## RluA-2 – Pseudouridylate synthase RPUSD2, Drosophila melanogaster [Q9VKU8]

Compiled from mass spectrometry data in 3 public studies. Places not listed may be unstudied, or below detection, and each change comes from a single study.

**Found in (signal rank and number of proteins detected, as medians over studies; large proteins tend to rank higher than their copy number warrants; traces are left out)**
* S2R+ cells | rank 2700 of 4200 (1 study)
* larva | rank 3400 of 5000 (1 study)

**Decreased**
* dissected guts of adult male Drosophila melanogaster | P. entomophila infection (6 h) vs uninfected | 2-fold (n=5)
* dissected guts of adult female Drosophila melanogaster | P. entomophila infection (16 h) vs uninfected | 4-fold (n=5)